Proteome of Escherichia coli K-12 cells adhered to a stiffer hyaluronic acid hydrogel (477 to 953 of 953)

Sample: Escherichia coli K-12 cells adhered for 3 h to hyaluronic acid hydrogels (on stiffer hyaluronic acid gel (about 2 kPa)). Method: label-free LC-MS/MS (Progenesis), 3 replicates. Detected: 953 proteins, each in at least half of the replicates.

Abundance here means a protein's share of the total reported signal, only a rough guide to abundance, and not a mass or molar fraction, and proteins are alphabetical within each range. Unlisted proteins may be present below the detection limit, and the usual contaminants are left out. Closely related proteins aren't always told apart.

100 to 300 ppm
Aconitate hydratase A (acnA); Arginine repressor (argR); Phospho-2-dehydro-3-deoxyheptonate aldolase, Phe-sensitive (aroG); Shikimate kinase 1 (aroK); Aspartate--ammonia ligase (asnA); Asparagine synthetase B [glutamine-hydrolyzing] (asnB); Vitamin B12 transporter BtuB (btuB); Quinone reductase (chrR); Cytidylate kinase (cmk); Cell division coordinator CpoB (cpoB); NADPH-dependent curcumin reductase (curA); Sulfite reductase [NADPH] hemoprotein beta-component (cysI); Sulfite reductase [NADPH] flavoprotein alpha-component (cysJ); D-amino acid dehydrogenase (dadA); PEP-dependent dihydroxyacetone kinase, phosphoryl donor subunit DhaM (dhaM); Quinone-dependent D-lactate dehydrogenase (dld); Protein ElaB (elaB); Probable GTP-binding protein EngB (engB); Iron-sulfur cluster insertion protein ErpA (erpA); Fatty acid metabolism regulator protein (fadR); Fructose-1,6-bisphosphatase class 1 (fbp); Formate dehydrogenase-O major subunit (fdoG/fdnG); Formate dehydrogenase-O iron-sulfur subunit (fdoH); 2Fe-2S ferredoxin (fdx); Signal recognition particle protein (ffh); Ferrichrome outer membrane transporter/phage receptor (fhuA); S-(hydroxymethyl)glutathione dehydrogenase (frmA); Ferric uptake regulation protein (fur); UDP-glucose 4-epimerase (galE).
Galactokinase (galK); Aldose 1-epimerase (galM); Glutathione hydrolase proenzyme (ggt); Malate synthase G (glcB); Glucose-1-phosphate adenylyltransferase (glgC); Anaerobic glycerol-3-phosphate dehydrogenase subunit B (glpB); Fructose-1,6-bisphosphatase 1 class 2 (glpX); Glutamate/aspartate import solute-binding protein (gltI); L-glyceraldehyde 3-phosphate reductase (gpr); Xanthine-guanine phosphoribosyltransferase (gpt); Glutaredoxin 3 (grxC); Glutathione synthetase (gshB); Glutathione-binding protein GsiB (gsiB); Glutathione S-transferase GstB (gstB); GMP reductase (guaC); Acid stress chaperone HdeA (hdeA); Porphobilinogen deaminase (hemC); RNA-binding protein Hfq (hfq); Purine nucleoside phosphoramidase (hinT); Histidine biosynthesis bifunctional protein HisB (hisB); Histidinol-phosphate aminotransferase (hisC); ATP-dependent protease subunit HslV (hslV); Isoaspartyl dipeptidase (iadA); Integration host factor subunit alpha (ihfA); 2-dehydro-3-deoxygluconokinase (kdgK); HTH-type transcriptional regulator KdgR (kdgR); 3-deoxy-manno-octulosonate cytidylyltransferase (kdsB); L-lactate dehydrogenase (lldD); Lipoprotein-releasing system ATP-binding protein LolD (lolD).
Penicillin-binding protein activator LpoB (lpoB); Lipopolysaccharide export system ATP-binding protein LptB (lptB); Low specificity L-threonine aldolase (ltaE); 4-alpha-glucanotransferase (malQ); Macrodomain Ori protein (maoP); 1,4-dihydroxy-2-naphthoyl-CoA synthase (menB); tRNA-2-methylthio-N(6)-dimethylallyladenosine synthase (miaB); MltA-interacting protein (mipA); Intermembrane phospholipid transport system lipoprotein MlaA (mlaA); Molybdenum cofactor biosynthesis protein B (moaB); Molybdopterin molybdenumtransferase (moeA); Molybdopterin adenylyltransferase (mog); UDP-N-acetylmuramate--L-alanyl-gamma-D-glutamyl-meso-2,6-diaminoheptandioate ligase (mpl); Periplasmic murein peptide-binding protein MppA (mppA); Peptide methionine sulfoxide reductase MsrA (msrA); Acidic protein MsyB (msyB); Ribonucleotide monophosphatase NagD (nagD); DNA-binding transcriptional regulator (NP_414775.1); Ribonucleoside-diphosphate reductase 1 subunit beta (nrdB); Anaerobic ribonucleoside-triphosphate reductase (nrdD); NADH-quinone oxidoreductase subunit I (nuoI); GTPase ObgE/CgtA (obgE); Outer membrane protein W (ompW); Pyridoxine 5'-phosphate synthase (pdxJ); Spermidine/putrescine import ATP-binding protein PotA (potA); Phosphoenolpyruvate synthase (ppsA); Peptide chain release factor RF3 (prfC); Ribosomal protein uL3 glutamine methyltransferase (prmB); Gamma-glutamyl phosphate reductase (proA).
Pyrroline-5-carboxylate reductase (proC); Glycine betaine/proline betaine transport system ATP-binding protein ProV (proV); 7-cyano-7-deazaguanine synthase (queC); 30S ribosome-binding factor (rbfA); dITP/XTP pyrophosphatase (rdgB); dTDP-4-dehydrorhamnose reductase (rfbD); 3,4-dihydroxy-2-butanone 4-phosphate synthase (ribB); Riboflavin synthase (ribC); Pyrimidine-specific ribonucleoside hydrolase RihA (rihA); Cytoskeleton protein RodZ (rodZ); Ribulose-phosphate 3-epimerase (rpe); Large ribosomal subunit protein bL20 (rplT); Large ribosomal subunit protein uL22 (rplV); RNA polymerase sigma factor RpoS (rpoS); L-serine dehydratase 1 (sdaA); Succinate dehydrogenase iron-sulfur subunit (sdhB); Sorbitol-6-phosphate 2-dehydrogenase (srlD); Stringent starvation protein B (sspB); Soluble pyridine nucleotide transhydrogenase (sthA); 2-oxoglutarate dehydrogenase E1 component (sucA); Sec-independent protein translocase protein TatA (tatA); L-threonine dehydratase catabolic TdcB (tdcB); Thymidylate synthase (thyA); DNA topoisomerase 1 (topA); PTS system trehalose-specific EIIBC component (treB); tRNA (cytidine/uridine-2'-O-)-methyltransferase TrmJ (trmJ); tRNA pseudouridine synthase D (truD); Ubiquinone/menaquinone biosynthesis C-methyltransferase UbiE (ubiE); Oxidoreductase UcpA (ucpA).
sn-glycerol-3-phosphate-binding periplasmic protein UgpB (ugpB); Uronate isomerase (uxaC); Beta-1,6-galactofuranosyltransferase WbbI (wbbI); Chain length determinant protein (wzzB); Aldehyde reductase YahK (yahK); Sec translocon accessory complex subunit YajC (yajC); 1-deoxyxylulose-5-phosphate synthase YajO (yajO); Uncharacterized protein YbeL (ybeL); Putative acyl-CoA thioester hydrolase YbhC (ybhC); Uncharacterized protein YbiB (ybiB); Probable ATP-binding protein YbiT (ybiT); Probable hydrolase YcaC (ycaC); Ribosomal protein S12 methylthiotransferase accessory factor YcaO (ycaO); Oxidoreductase YdhF (ydhF); Protein YdhQ (ydhQ); Putative NAD(P)H nitroreductase YdjA (ydjA); Probable transcriptional regulatory protein YebC (yebC); Uncharacterized lipoprotein YedD (yedD); Dye-decolorizing peroxidase YfeX (yfeX); Diaminopropionate ammonia-lyase (ygeX); Disulfide-bond oxidoreductase YghU (yghU); Uncharacterized protein YgiM (ygiM); Protein YgiW (ygiW); Sugar phosphatase YidA (yidA); UPF0337 protein YjbJ (yjbJ); Protein YjdM (yjdM); Probable L,D-transpeptidase YnhG (ynhG); Probable ketoamine kinase YniA (yniA); Z-ring associated protein G (zapG).

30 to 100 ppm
Aldehyde reductase Ahr (ahr); Glutamate-pyruvate aminotransferase AlaC (alaC); 3-phosphoshikimate 1-carboxyvinyltransferase (aroA); 3-dehydroquinate synthase (aroB); N-succinylglutamate 5-semialdehyde dehydrogenase (astD); ATP synthase epsilon chain (atpC); Betaine aldehyde dehydrogenase (betB); Periplasmic beta-glucosidase (bglX); ATP-dependent dethiobiotin synthetase BioD 2 (bioD2); DNA-binding transcriptional regulator BolA (bolA); Thioredoxin/glutathione peroxidase BtuE (btuE); Carbonic anhydrase 2 (can); Colicin I receptor (cirA); Magnesium transport protein CorA (corA).
Magnesium and cobalt efflux protein CorC (corC); Catabolite repressor/activator (cra); Cytochrome bd-I ubiquinol oxidase subunit 1 (cydA); Cytochrome bo(3) ubiquinol oxidase subunit 2 (cyoA); HTH-type transcriptional regulator CysB (cysB); Phosphoadenosine 5'-phosphosulfate reductase (cysH); 3'(2'),5'-bisphosphate nucleotidase CysQ (cysQ); 4-hydroxy-tetrahydrodipicolinate reductase (dapB); Dual-action ribosomal maturation protein DarP (darP); dCTP deaminase (dcd); D-alanine--D-alanine ligase B (ddlB); Peptide deformylase (def); GTPase Der (der); PEP-dependent dihydroxyacetone kinase, ADP-binding subunit DhaL (dhaL).
Probable serine transporter (dlsT); Beta sliding clamp (dnaN); tRNA-dihydrouridine(20/20a) synthase (dusA); Enterobactin synthase component B (entB); Probable acyltransferase FabY (fabY); 3-ketoacyl-CoA thiolase FadA (fadA); 2,4-dienoyl-CoA reductase [(2E)-enoyl-CoA-producing] (fadH); Protein FdhE (fdhE); Flagellin (fliC); Methionyl-tRNA formyltransferase (fmt); Fumarate and nitrate reduction regulatory protein (fnr); Dihydrofolate reductase (folA); Dihydrofolate synthase/folylpolyglutamate synthase (folC); Bifunctional protein FolD (folD).
NAD(P)H-flavin reductase (fre); 1-phosphofructokinase (fruK); Cell division protein FtsN (ftsN); Signal recognition particle receptor FtsY (ftsY); Galactose-1-phosphate uridylyltransferase (galT); NADP-specific glutamate dehydrogenase (gdhA); Glyoxylate/hydroxypyruvate reductase A (ghrA); 1,4-alpha-glucan branching enzyme GlgB (glgB); Glycogen phosphorylase (glgP); Lactoylglutathione lyase (gloA); Hydroxyacylglutathione hydrolase GloC (gloC); Glycerol-3-phosphate transporter (glpT); Guanylate kinase (gmk); Glycerol-3-phosphate dehydrogenase [NAD(P)+] (gpsA).
Glutamate--cysteine ligase (gshA); Glutathione S-transferase GstA (gstA); DNA gyrase subunit A (gyrA); GTPase HflX (hflX); 1-(5-phosphoribosyl)-5-[(5-phosphoribosylamino)methylideneamino] imidazole-4-carboxamide isomerase (hisA); Imidazole glycerol phosphate synthase subunit HisF (hisF); Histidine-binding periplasmic protein (hisJ); Co-chaperone protein HscB (hscB); Type I restriction enzyme EcoKI methylase subunit (hsdM); Hexitol phosphatase B (hxpB); Formate hydrogenlyase subunit 5 (hycE); Hydrogenase maturation factor HypB (hypB); Branched-chain-amino-acid aminotransferase (ilvE); Translation initiation factor IF-1 (infA).
Iron-binding protein IscA (iscA); HTH-type transcriptional regulator IscR (iscR); Octaprenyl diphosphate synthase (ispB); 4-hydroxy-3-methylbut-2-enyl diphosphate reductase (ispH); LexA repressor (lexA); Lipoyl synthase (lipA); Penicillin-binding protein activator LpoA (lpoA); Lipopolysaccharide export system protein LptA (lptA); LPS-assembly lipoprotein LptE (lptE); UDP-3-O-(3-hydroxymyristoyl)glucosamine N-acyltransferase (lpxD); Leucine-responsive regulatory protein (lrp); Fructokinase (mak); PTS system mannose-specific EIID component (manZ); Glucans biosynthesis protein D (mdoD).
Alpha-galactosidase (melA); 5-methyltetrahydropteroyltriglutamate--homocysteine methyltransferase (metE); Cell division topological specificity factor (minE); Intermembrane phospholipid transport system ATP-binding protein MlaF (mlaF); Molybdate-binding protein ModA (modA); Iron-sulfur cluster carrier protein (mrp); Small-conductance mechanosensitive channel (mscS); Free methionine-R-sulfoxide reductase (msrC); PTS system mannitol-specific EIICBA component (mtlA); Chromosome partition protein MukE (mukE); Chromosome partition protein MukF (mukF); UDP-N-acetylmuramate--L-alanine ligase (murC); UDP-N-acetylmuramoyl-L-alanyl-D-glutamate--2,6-diaminopimelate ligase (murE); Nicotinate-nucleotide pyrophosphorylase [carboxylating] (nadC).
N-acetylglucosamine-6-phosphate deacetylase (nagA); DNA-binding transcriptional dual regulator NagC (nagC); Putative N-acetylmannosamine-6-phosphate 2-epimerase (nanE); Periplasmic nitrate reductase (napA); Respiratory nitrate reductase 1 beta chain (narH); Nitrate/nitrite response regulator protein NarL (narL); Nitrate/nitrite response regulator protein NarP (narP); Oxygen-insensitive NADPH nitroreductase (nfsA); Nitrite reductase (NADH) large subunit (nirB); Murein hydrolase activator NlpD (nlpD); galactitol-specific enzyme IIC component of PTS (NP_416595.1); NADH-quinone oxidoreductase subunit B (nuoB); Protease 7 (ompT); DNA-binding transcriptional dual regulator OxyR (oxyR).
Erythronate-4-phosphate dehydrogenase (pdxB); Pyridoxal kinase PdxY (pdxY); Pyruvate formate-lyase 1-activating enzyme (pflA); DNA polymerase I (polA); Putrescine-binding periplasmic protein PotF (potF); Peptidyl-prolyl cis-trans isomerase A (ppiA); Pyrimidine/purine nucleoside phosphorylase (ppnP); NAD-dependent dihydropyrimidine dehydrogenase subunit PreT (preT); Glutamate 5-kinase (proB); CDP-diacylglycerol--serine O-phosphatidyltransferase PssA (pssA); PTS system glucose-specific EIICB component (ptsG); Phosphocarrier protein HPr (ptsH); Nitrogen regulatory protein (ptsN); Bifunctional purine biosynthesis protein PurH (purH).
HTH-type transcriptional repressor PurR (purR); Dihydroorotate dehydrogenase (quinone) (pyrD); Uridylate kinase (pyrH); Ribokinase (rbsK); Outer membrane lipoprotein RcsF (rcsF); Recombination-associated protein RdgC (rdgC); dTDP-4-dehydrorhamnose 3,5-epimerase (rfbC); dTDP-glucose 4,6-dehydratase 2 (rffG); Protein RhsD (rhsD/rhsC); Ribosome maturation factor RimM (rimM); Ribosomal RNA large subunit methyltransferase F (rlmF); Ribosomal RNA large subunit methyltransferase I (rlmI); Dual-specificity RNA methyltransferase RlmN (rlmN); Endolytic peptidoglycan transglycosylase RlpA (rlpA).
Ribosomal large subunit pseudouridine synthase C (rluC); Ribonuclease E (rne); Regulator of nucleoside diphosphate kinase (rnk); Ribosomal protein uL16 3-hydroxylase (roxA); Large ribosomal subunit protein bL27 (rpmA); Large ribosomal subunit protein bL28 (rpmB); Large ribosomal subunit protein uL29 (rpmC); Large ribosomal subunit protein bL31 (rpmE); Small ribosomal subunit protein uS19 (rpsS); Small ribosomal subunit protein bS21 (rpsU); Small ribosomal subunit biogenesis GTPase RsgA (rsgA); Ribosomal RNA small subunit methyltransferase A (rsmA); Ribosomal RNA small subunit methyltransferase C (rsmC); Ribosomal RNA small subunit methyltransferase H (rsmH).
Holliday junction branch migration complex subunit RuvB (ruvB); DNA gyrase inhibitor (sbmC); L-serine dehydratase 2 (sdaB); Protein-export membrane protein SecG (secG); Negative modulator of initiation of replication (seqA); Phosphoserine phosphatase (serB); Soluble lytic murein transglycosylase (slt); Superoxide dismutase [Cu-Zn] (sodC); N-methyl-L-tryptophan oxidase (solA); S-adenosylmethionine decarboxylase proenzyme (speD); Periplasmic chaperone Spy (spy); ATP-dependent RNA helicase SrmB (srmB); Putative aminohydrolase SsnA (ssnA); L-serine dehydratase TdcG (tdcG).
Tellurite methyltransferase (tehB); tRNA sulfurtransferase (thiI); Metalloprotease TldD (tldD); Pole-localizer protein TmaR (tmaR); Periplasmic trehalase (treA); tRNA hydroxylation protein P (trhP); Tryptophan synthase beta chain (trpB); Anthranilate synthase component 1 (trpE); Thioredoxin reductase (trxB); tRNA N6-adenosine threonylcarbamoyltransferase (tsaD); Methyl-accepting chemotaxis protein I (tsr); tRNA-cytidine(32) 2-sulfurtransferase (ttcA); 3-demethoxyubiquinol 3-hydroxylase (ubiF); Ubiquinone biosynthesis accessory factor UbiK (ubiK).
Uracil-DNA glycosylase (ung); Universal stress protein UP12 (uspG); ATP-binding protein Uup (uup); Mannonate dehydratase (uxuA); Uncharacterized ABC transporter ATP-binding protein YadG (yadG); Protein/nucleic acid deglycase 3 (yajL); UPF0194 membrane protein YbhG (ybhG); Uncharacterized protein YcbJ (ycbJ); Uncharacterized protein YcbX (ycbX); Large ribosomal RNA subunit accumulation protein YceD (yceD); UPF0502 protein YceH (yceH); 2-oxoadipate dioxygenase/decarboxylase (ydcJ); Uncharacterized lipoprotein YdcL (ydcL); Uncharacterized oxidoreductase YdhV (ydhV).
Protein YeeZ (yeeZ); Glycine betaine-binding protein YehZ (yehZ); Nucleoid-associated protein YejK (yejK); NMN amidohydrolase-like protein YfaY (yfaY); Uncharacterized protein YffS (yffS); Putative oxidoreductase YgfK (ygfK); Uncharacterized protein YgfM (ygfM); Uncharacterized protein YggN (yggN); Probable Fe(2+)-trafficking protein (yggX); Uncharacterized oxidoreductase YghA (yghA); Putative acid--amine ligase YgiC (ygiC); Uncharacterized oxidoreductase YgjR (ygjR); Probable ATP-binding protein YheS (yheS); Protein YhgF (yhgF).
Protein YhjJ (yhjJ); Uncharacterized GST-like protein YibF (yibF); Uncharacterized protein YibN (yibN); Pyridoxal phosphate phosphatase YigL (yigL); Alpha-D-glucose 1-phosphate phosphatase YihX (yihX); Uncharacterized protein YjaG (yjaG); HTH-type transcriptional regulator YjdC (yjdC); Zinc chaperone YjiA (yjiA); Thiosulfate sulfurtransferase YnjE (ynjE); Flavodoxin YqcA (yqcA); Galactofuranose-binding protein YtfQ (ytfQ); Cell division protein ZapB (zapB).

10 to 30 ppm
HTH-type transcriptional repressor AllR (allR); AMP nucleosidase (amn); Argininosuccinate synthase (argG); ABC transporter arginine-binding protein 1 (artJ); Arginine N-succinyltransferase (astA); Pyruvate/proton symporter BtsT (btsT); Cytochrome c peroxidase Ccp (ccp); Coenzyme A biosynthesis bifunctional protein CoaBC (coaBC); Cytosine deaminase (codA); Cytochrome bo(3) ubiquinol oxidase subunit 1 (cyoB); Sulfate/thiosulfate import ATP-binding protein CysA (cysA); Sulfate adenylyltransferase subunit 2 (cysD); Cell division protein DamX (damX); Dipeptidyl carboxypeptidase (dcp); D-cysteine desulfhydrase (dcyD); Tat proofreading chaperone DmsD (dmsD).
Dipeptide transport ATP-binding protein DppD (dppD); Protein ElaA (elaA); GTPase Era (era); Formate dehydrogenase, nitrate-inducible, iron-sulfur subunit (fdnH); Catecholate siderophore receptor Fiu (fiu); GTP cyclohydrolase 1 (folE); Fumarate hydratase class II (fumC); 2-hydroxy-3-oxopropionate reductase (garR); Probable phosphoglycerate mutase GpmB (gpmB); 7alpha-hydroxysteroid dehydrogenase (hdhA); Protein HemY (hemY); High frequency lysogenization protein HflD (hflD); Histidinol dehydrogenase (hisD); Hexitol phosphatase A (hxpA); Hydrogenase-2 operon protein HybA (hybA); Farnesyl diphosphate synthase (ispA).
Lactose permease (lacY); Signal peptidase I (lepB); NADPH:quinone oxidoreductase MdaB (mdaB); Galactose/methyl galactoside import ATP-binding protein MglA (mglA); Cyclic pyranopterin monophosphate synthase (moaC); UDP-N-acetylenolpyruvoylglucosamine reductase (murB); UDP-N-acetylmuramoyl-tripeptide--D-alanyl-D-alanine ligase (murF); 2,7-anhydro-N-acetylneuraminate hydratase (nanY); Respiratory nitrate reductase 2 beta chain (narY); NADH-quinone oxidoreductase subunit E (nuoE); DNA topoisomerase 4 subunit B (parE); Phosphate-specific transport system accessory protein PhoU (phoU); NAD(P) transhydrogenase subunit alpha (pntA); Peptide chain release factor RF1 (prfA); Proline/betaine transporter (proP); Formyltetrahydrofolate deformylase (purU).
Dihydroorotase (pyrC); DNA repair protein RadA (radA); RNase adapter protein RapZ (rapZ); D-ribose pyranase (rbsD); ATP-dependent RNA helicase RhlE (rhlE); Riboflavin biosynthesis protein RibD (ribD); Ribonuclease 3 (rnc); mRNA endoribonuclease toxin LS (rnlA); RNA polymerase sigma factor RpoD (rpoD); Small ribosomal subunit protein uS14 (rpsN); Ribosomal RNA small subunit methyltransferase B (rsmB); Protein translocase subunit SecD (secD); SsrA-binding protein (smpB); Polyamine aminopropyltransferase (speE); DNA-binding protein StpA (stpA); Bifunctional aspartokinase/homoserine dehydrogenase 1 (thrA).
Bifunctional protein TrpGD (trpGD); tRNA pseudouridine synthase B (truB); HTH-type transcriptional regulatory protein TyrR (tyrR); 2-octaprenylphenol hydroxylase (ubiI); DNA helicase II (uvrD); dTDP-4-amino-4,6-dideoxygalactose transaminase (wecE); Putative xanthine dehydrogenase FAD-binding subunit XdhB (xdhB); Exodeoxyribonuclease III (xthA); Probable L,D-transpeptidase YcbB (ycbB); Uncharacterized protein YccU (yccU); Protein YceI (yceI); Protein YchN (ychN); Probable phospholipid transport protein YdbH (ydbH); Isochorismatase family protein YecD (yecD); Zinc chaperone YeiR (yeiR); Inorganic triphosphatase (ygiF).
RNA-binding protein YhbY (yhbY); Uncharacterized protein YheO (yheO); Protein YhfA (yhfA); Uncharacterized protein YhiI (yhiI); Protein YiiM (yiiM); Uncharacterized protein YjeI (yjeI); Putative dimethyl sulfoxide reductase chain YnfE (ynfE); Uncharacterized protein YpfJ (ypfJ); Transcriptional regulator YqjI (yqjI); Putative carboxymethylenebutenolidase (ysgA); High-affinity zinc uptake system protein ZnuA (znuA).

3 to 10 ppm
Inducible lysine decarboxylase (cadA); Long-chain-fatty-acid--CoA ligase (fadD); HTH-type transcriptional repressor NanR (nanR); Pyridoxine/pyridoxal/pyridoxamine kinase (pdxK); Phosphate import ATP-binding protein PstB (pstB); Phosphoribosylamine--glycine ligase (purD); Dual-specificity RNA pseudouridine synthase RluF (rluF); Ribonuclease R (rnr); Large ribosomal subunit protein uL30 (rpmD); Large ribosomal subunit protein bL32 (rpmF); Acyl-CoA thioesterase 2 (tesB); Queuine tRNA-ribosyltransferase (tgt); Tryptophan biosynthesis protein TrpCF (trpC); D-mannonate oxidoreductase (uxuB); Uncharacterized protein YehS (yehS); Protein YqjC (yqjC).

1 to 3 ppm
Deoxyribodipyrimidine photo-lyase (phrB); Serine transporter SdaC (sdaC); Protein translocase subunit SecY (secY).